== At5g46840 (MZA15.26) in Arabidopsis thaliana [Q9LUK6] ==

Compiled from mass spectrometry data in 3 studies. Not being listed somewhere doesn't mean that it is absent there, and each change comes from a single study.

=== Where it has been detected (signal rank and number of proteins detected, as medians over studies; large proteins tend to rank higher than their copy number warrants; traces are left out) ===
- whole plant [rank 6400 of 10000 (1 study)]

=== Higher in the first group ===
- seeds of Arabidopsis thaliana accession Col-0 | imbibed (48 h) vs after-ripened seeds, monosomal fraction | 3.8x (n=3)

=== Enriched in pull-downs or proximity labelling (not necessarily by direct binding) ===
- anti-GFP pull-downs from nuclear extracts of induced inflorescences of Arabidopsis thaliana pSPL:SPL-GFP pAP1:AP1-GR ap1 cal plants at 9 days after induction vs nuclear extracts of induced inflorescences of Arabidopsis thaliana pSPL:SPL-GFP pAP1:AP1-GR ap1 cal plants at 9 days after induction | SPL-GFP anti-GFP pull-down vs input | 10x (n=4)